**CRYBG2 (Beta/gamma crystallin domain-containing protein 2) in Homo sapiens**

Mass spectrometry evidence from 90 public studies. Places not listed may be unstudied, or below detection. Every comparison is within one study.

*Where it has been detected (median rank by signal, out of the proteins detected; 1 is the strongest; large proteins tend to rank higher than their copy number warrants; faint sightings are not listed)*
• bronchial epithelial cells (Homo sapiens with Severe acute respiratory syndrome-related coronavirus): rank 570 of 5400 (1 study)
• bronchial epithelial cells (Homo sapiens with Severe acute respiratory syndrome coronavirus 2): rank 580 of 5400 (1 study)
• bronchial epithelial cells: rank 720 of 5500 (1 study)
• organotypic epidermis: rank 910 of 6700 (1 study)
• trophoblast stem cells: rank 1000 of 5200 (2 studies, 190 to 1800)
• placental villi (Homo sapiens with Zika virus): rank 860 of 3200 (1 study)
• placenta barrier model: rank 1400 of 7000 (1 study)
• intestinal epithelial cell monolayers: rank 1300 of 5500 (1 study)
• intestinal organoid monolayers (Homo sapiens with microbial community): rank 1400 of 6300 (1 study)
• esophagus: rank 1400 of 4600 (4 studies, 710 to 3200)
• LS1034 cells: rank 1900 of 7900 (1 study)
• skin organoid epidermis: rank 1800 of 7100 (1 study)
• MCF10A cells: rank 1800 of 6800 (4 studies, 740 to 5600)
• head and neck squamous cell carcinoma tumor: rank 2200 of 9200 (1 study)
• DLD-1 cells: rank 1700 of 5200 (6 studies, 550 to 4600)
• placental villi: rank 1400 of 3200 (1 study)
• HCT-15 cells: rank 1900 of 5400 (1 study)
• esophageal epithelium: rank 1300 of 2500 (1 study)
• RERF-LC-KJ cells: rank 1500 of 3300 (1 study)
• AGS cells: rank 2000 of 5300 (3 studies, 1300 to 2600)
• sputum: rank 1300 of 2000 (1 study)
• urothelial cells (Homo sapiens with BK polyomavirus): rank 2500 of 7500 (1 study)
• urothelial cells: rank 2500 of 7500 (1 study)
• keratinocytes: rank 2100 of 4900 (1 study)
• MDA-MB-468 cells: rank 2500 of 7400 (2 studies, 1700 to 3300)
• epidermis: rank 1300 of 1900 (1 study)
• urothelial tumoroids: rank 1900 of 3800 (1 study)
• epidermis of skin equivalent: rank 1900 of 3700 (1 study)
• BeWo b30 cells: rank 1800 of 3400 (1 study)
• low-grade serous ovarian cancer cells: rank 1800 of 3400 (1 study)
• Calu-3 cells: rank 2700 of 7400 (1 study)
• Calu-3 cells (Homo sapiens with Severe acute respiratory syndrome coronavirus 2): rank 2700 of 7400 (2 studies, 2400 to 3100)
• Caco-2 cells: rank 2400 of 5200 (5 studies, 2000 to 3600)
• HPAC cells: rank 2600 of 6100 (1 study)
• urothelial tumor cells: rank 2100 of 3700 (1 study)
• enteroids: rank 2700 of 6300 (1 study)
• Caco-2 cells (Homo sapiens with Severe acute respiratory syndrome coronavirus 2): rank 2500 of 5100 (4 studies, 2000 to 2700)
• luminal progenitor cells: rank 2700 of 5800 (1 study)
• jejunal enterocytes: rank 2800 of 6200 (1 study)
• naive pluripotent stem cells: rank 2400 of 4300 (1 study)
• GP2d cells: rank 3000 of 6700 (1 study)
• HT-29 cells: rank 3500 of 9100 (3 studies, 3100 to 6800)
• N/TERT-1 keratinocytes: rank 3100 of 6900 (1 study)
• OECM-1 cells: rank 3100 of 6700 (1 study)
• stratum corneum: rank 2300 of 3500 (1 study)
• SKOV3-IP1 cells: rank 3100 of 6300 (1 study)
• NCI-H1568 cells: rank 3600 of 7200 (1 study)
• skin: rank 2900 of 4300 (2 studies, 2100 to 3600)
• A549-ACE2 cells (Homo sapiens with Severe acute respiratory syndrome coronavirus 2): rank 3500 of 6300 (1 study)
• colon organoids: rank 3800 of 7400 (1 study)
• HBEC3-KT cells: rank 3100 of 4600 (1 study)
• EGI-1 cells: rank 3600 of 5800 (1 study)
• embryoid bodies: rank 4500 of 8900 (1 study)
• A549-ACE2 cells: rank 3800 of 6300 (1 study)
• ovarian clear cell carcinoma cells: rank 3800 of 6100 (1 study)
• jejunal enteroids: rank 4000 of 6700 (1 study)
• MDA-MB-231 cells: rank 3800 of 5900 (1 study)
• patient-derived tumoroids: rank 4100 of 6600 (1 study)
• SCaBER cells: rank 3700 of 5400 (1 study)
• colorectal cancer organoids: rank 4000 of 6200 (1 study)
• U-87 MG cells: rank 4400 of 7400 (1 study)
• SW1990 cells: rank 4300 of 7000 (1 study)
• SW1463 cells: rank 4900 of 8600 (1 study)
• HaCaT cells: rank 5100 of 9000 (2 studies, 4400 to 5800)
• induced pluripotent stem cells: rank 4700 of 7200 (1 study)
• PC-3 cells: rank 4900 of 7500 (1 study)
• SW480 cells: rank 5000 of 7900 (3 studies, 4000 to 5400)
• SW620 cells: rank 5100 of 7900 (1 study)
• LS180 cells: rank 6000 of 11000 (1 study)
• HCT116 cells: rank 5400 of 8500 (2 studies, 3900 to 6800)
• A549 cells: rank 5400 of 8200 (1 study)
• SK-MEL-28 cells: rank 6200 of 11000 (1 study)
• Huh7 cells: rank 6300 of 11000 (1 study)
• 1321N1 cells: rank 6300 of 11000 (1 study)
• embryonic stem cells: rank 5900 of 8900 (1 study)
• HEK293 cells: rank 5700 of 8200 (1 study)
• foreskin fibroblasts: rank 5900 of 8800 (1 study)
• MIA PaCa-2 cells: rank 6000 of 8600 (1 study)
• trophectoderm-like cells: rank 6000 of 8600 (1 study)
• colorectal tumor: rank 6900 of 10000 (1 study)

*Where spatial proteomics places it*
• nucleus: NCI-H1975 cells

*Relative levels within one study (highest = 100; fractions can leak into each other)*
• esophagus cancer cell lines 100, upper aerodigestive tract cancer cell lines 78, large intestine cancer cell lines 67, stomach cancer cell lines 55, down to central nervous system cancer cell lines 19
• HCC70 cells 100, HCC1937 cells 63, HCC1954 cells 36, SK-BR-3 cells 33, down to LCC2 cells 25
• BT-20 cells 100, T47D cells 67, CAL-51 cells 59, SUM149PT cells 55, down to MCF7 cells 34
• MDA-MB-468 cells 100, HCC1937 cells 83, SUM185PE cells 66, MDA-MB-453 cells 47, down to HCC1599 cells 40
• embryoid bodies 100, foreskin fibroblasts 49, embryonic stem cells 47
• HuH-6 cells 100, PLC/PRF/5 cells 15, Hep3B cells 3, Huh7 cells 3, down to HLF cells 2
• HPAC cells 100, SW1990 cells 34, Panc 10.05 cells 8, AsPC-1 cells 2
• Huh-6 cells 100, PLC/PRF/5 cells 15, PH5CM-LTb1 cells 4, Hep3B cells 3, down to PH5CH-LTm cells 1

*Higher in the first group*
• bleomycin (60 ug/mL, 72 h) vs DMSO control, in human A549 lung adenocarcinoma cells: 2.1-fold (n=5)
• differentiated cells vs stem cells, in differentiated epithelial cells of human colon organoids grown in vitro vs stem cells of human colon organoids grown in vitro: 2.7-fold (n=3)
• embryoid body differentiation vs undifferentiated stem cells, in embryoid bodies differentiated from human HS980 embryonic stem cells vs human HS980 embryonic stem cells: 2.1-fold (n=3)
• auxin-induced UPF1 depletion (24 h) vs DMSO, in human HCT116 cells with auxin-inducible degron-tagged UPF1: 1.8-fold (n=4)
• induced hepatocytes vs iPSCs, both control, in induced hepatocytes differentiated from human iPSCs in culture vs human induced pluripotent stem cells: 3-fold (n=5)
• day 17 of differentiation vs day 0, in human induced pluripotent stem cells differentiated into keratinocytes in culture: 29-fold (n=5)
• apical-out suspension culture vs Matrigel culture, both in differentiation medium for 6 days, in human jejunal enteroids derived from adult stem cells: 2.4-fold (n=4)
• 10-fold excess cysteine vs complete medium (24 h), in human SKBR3 cells: 3.8-fold (n=3)
• 500 nM decitabine vs untreated, in human SKOV3-IP1 ovarian cancer cells: 2-fold (n=3)
• hypoxia vs normoxia, both at pH 6.4, in human SW1222 colorectal cancer cells: 2.8-fold (n=3)
• acidic pH 6.4 vs pH 7.4, both in hypoxia, in human SW1222 colorectal cancer cells: 2.4-fold (n=3)

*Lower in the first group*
• 22Rv1 prostate cancer cells vs benign RWPE-1 cells, both in MEM, in human 22Rv1 prostate cancer cells vs human RWPE-1 benign prostate epithelial cells: 5.7-fold (n=3)
• active eosinophilic esophagitis vs controls without active disease, in esophageal biopsies from people: 1.8-fold (n=15)
• passage 0 vs day 17 of differentiation, in human induced pluripotent stem cells differentiated into keratinocytes in culture: 3-fold (n=5)
• LNCaP prostate cancer cells vs benign RWPE-1 cells, both in MEM, in human LNCaP prostate cancer cells vs human RWPE-1 benign prostate epithelial cells: 2.6-fold (n=3)
• PC3 prostate cancer cells vs benign RWPE-1 cells, both in MEM, in human PC3 prostate cancer cells vs human RWPE-1 benign prostate epithelial cells: quantified only in RWPE-1 MEM (n=3)
• KSFM vs MEM culture medium in RWPE-1 cells, in human RWPE-1 benign prostate epithelial cells: 2.7-fold (n=3)

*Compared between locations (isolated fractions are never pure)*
• HCT116 vs HCT15 cells, both with BSA vehicle, in Homo sapiens: 6.4-fold lower (n=6)
• HT-29 cells vs iPSCs, in Homo sapiens: 10-fold higher (n=3)

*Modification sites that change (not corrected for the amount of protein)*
• S154 phosphorylation (Q8N1P7): Salmonella infection (30 min) vs uninfected, in human HCT116 cells: 1.8-fold lower (n=3)
• S154 phosphorylation (Q8N1P7): Salmonella infection for 2 h vs 30 min, in human HCT116 cells: 1.6-fold higher (n=3)
• S154 phosphorylation (Q8N1P7): MRTX1257 (24 h) vs DMSO, in human SW837 colorectal cancer cells: 1.6-fold higher (n=4)
• S354 phosphorylation (Q8N1P7): 10% serum (10 min) vs untreated, in human DLD-1 cells: 3.3-fold higher (n=4)
• S363 phosphorylation (Q8N1P7): 10% serum (10 min) vs untreated, in human DLD-1 cells: 3.6-fold higher (n=4)
• S437 phosphorylation (Q8N1P7): cisplatin for 24 h vs untreated, V5 control cells, in human OVCAR5 ovarian cancer cells: quantified only in V5 cisplatin 24h (n=4)
• S437 phosphorylation (Q8N1P7): cisplatin for 24 h vs untreated, V5-CT45 cells, in human OVCAR5 ovarian cancer cells: quantified only in CT45 cisplatin 24h (n=4)
• S440 phosphorylation (Q8N1P7): 10% serum (10 min) vs untreated, in human DLD-1 cells: 2.3-fold higher (n=4)
• S441 phosphorylation (Q8N1P7): 10% serum (10 min) vs untreated, in human BT-474 cells: 3-fold higher (n=4)
• S441 phosphorylation (Q8N1P7): 10% serum (10 min) vs untreated, in human DLD-1 cells: 2.2-fold higher (n=4)
• S441 phosphorylation (Q8N1P7): MRTX1257 (24 h) vs DMSO, in human NCI-H358 lung cancer cells: 1.5-fold lower (n=4)
• S441 phosphorylation (Q8N1P7): 10% serum (10 min) vs untreated, in human HaCaT cells: 2.1-fold higher (n=4)
• S441 phosphorylation (Q8N1P7): MRTX1257 (72 h) vs DMSO, in human SW837 colorectal cancer cells: 1.3-fold higher (n=4)
• S474 phosphorylation (Q8N1P7): 10% serum (10 min) vs untreated, in human DLD-1 cells: 1.6-fold higher (n=4)
• S474 phosphorylation (Q8N1P7): MRTX1257 (72 h) vs DMSO, in human NCI-H358 lung cancer cells: 1.5-fold lower (n=4)
• S491 phosphorylation (Q8N1P7): 10% serum (10 min) vs untreated, in human DLD-1 cells: 2.4-fold higher (n=4)
• S507 phosphorylation (Q8N1P7): LB-100 (4 µM, 12 h) vs untreated, in human SW-480 colorectal adenocarcinoma cells: 1.6-fold higher (n=4)
• S508 phosphorylation (Q8N1P7): MRTX1257 (24 h) vs DMSO, in human NCI-H358 lung cancer cells: 1.7-fold lower (n=4)
• S508 phosphorylation (Q8N1P7): LB-100 (4 µM, 12 h) vs untreated, in human SW-480 colorectal adenocarcinoma cells: 1.8-fold higher (n=4)
• S576 phosphorylation (Q8N1P7): 10% serum (10 min) vs untreated, in human DLD-1 cells: 2.2-fold higher (n=4)
• S610 phosphorylation (Q8N1P7): MRTX1257 (24 h) vs DMSO, in human NCI-H358 lung cancer cells: 1.4-fold lower (n=4)
• S610 phosphorylation (Q8N1P7): LB-100 (4 µM, 12 h) vs untreated, in human SW-480 colorectal adenocarcinoma cells: 1.9-fold higher (n=4)
• T577 phosphorylation (Q8N1P7): 10% serum (10 min) vs untreated, in human DLD-1 cells: 2.3-fold higher (n=4)